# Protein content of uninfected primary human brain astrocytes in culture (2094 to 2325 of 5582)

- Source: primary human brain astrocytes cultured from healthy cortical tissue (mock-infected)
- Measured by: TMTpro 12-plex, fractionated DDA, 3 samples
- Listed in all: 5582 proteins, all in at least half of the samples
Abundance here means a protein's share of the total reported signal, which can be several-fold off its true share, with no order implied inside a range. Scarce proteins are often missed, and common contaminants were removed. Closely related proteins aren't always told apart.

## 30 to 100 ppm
AARS2; ABCA1; ABCC3; ABCD1; ABHD11; ABHD16A; ACSF3; ADD3; ADSS2; AGPAT1; AKAP8L; ALG9; AMPD2; ANKFY1.
ANKLE2; AP2S1; APOE; APRT; ARMC10; ASAP2; ASS1; ATP5F1D; BPGM; BPHL; CAV2; CCDC9B; CD109; CD81.
CDS2; CHST14; CISD2; CLCN3; CLPP; CLTB; CNBP; COPG2; COPS3; COX6B1; CPNE1; CPQ; CPSF3; CSNK2B.
CSTB; CSTF1; CUL3; DDT; DIAPH1; DNAJA3; DNAJC7; DTD1; EBNA1BP2; EDC4; EHHADH; EIF2A; ELAC2; EMC10.
EMC3; EML4; ERC1; EXOC1; EXOC2; EXOC3; F3; FAM50A; FAM98A; FAM98B; FDPS; FGF2; FIS1; FNBP1L.
FOXK1; GAK; GAPVD1; GCDH; GFPT2; GMFB; GNL2; GOLGA5; GOSR1; GOT1; GPAA1; GPC6; GPX4; GRAMD1A.
GRIPAP1; GTF2F1; GTF2F2; H1-2; H2AX; H2BC12; H2BC20P; HAT1; HLA-DRA; HLA-F; HMGN3; HS2ST1; IDH3G; IGF2BP1.
IPO9; IST1; ITGA4; ITGB4; ITPA; ITPR2; ITSN1; JPH2; KIF2A; KPNA2; KPNA6; KRR1; LAS1L; LEMD3.
LIN7C; LMAN2L; LNPK; LSM4; LTBP2; MAD1L1; MAP2K2; MCCC1; ME3; MECR; MEST; METAP2; MFF; MIX23.
MRPL13; MRPL3; MRPL48; MRPL58; MRPL9; MRPS27; MRPS34; MRPS35; MRTO4; MTX2; NAGA; NAXE; NCBP2; NDUFAF4.
NDUFB3; NDUFB5; NDUFS6; NELFB; NFASC; NFKB2; NFS1; NHERF1; NIT2; NOC2L; NRAS; NRM; NUDT19; NUDT9.
NUP153; NUP43; NUP62; NUP85; NXF1; OS9; PALM; PAM16; PCCB; PDCD10; PHF6; PLXNA3; PNP; PPP1R10.
PPP1R12C; PPP1R7; PRKAA1; PRSS23; PSMB9; PTDSS1; PTK2; PTPN23; RAB31; RAB3GAP1; RABL3; RANBP1; RBBP4; RBM26.
RBM28; RBM8A; RPF2; RPS27; RRM2B; S100A6; SACS; SCYL1; SDF2L1; SDHC; SEC16A; SELENOF; SEPTIN8; SIAE.
SIL1; SKP1; SLC27A4; SLC35F6; SLK; SNAP23; SNRPF; SNX5; SORBS1; SPATA20; SPTBN2; SPTLC2; SQSTM1; SRRM1.
STAT3; STK10; TBCA; TBL3; TEX10; THUMPD1; TIAL1; TM9SF1; TMBIM6; TMEM167A; TMEM30A; TRNT1; TUBB2A; TWF2.
UBE3A; UBE4A; UTP20; VPS4B; WDR26; WLS; YIPF5; ZNF207.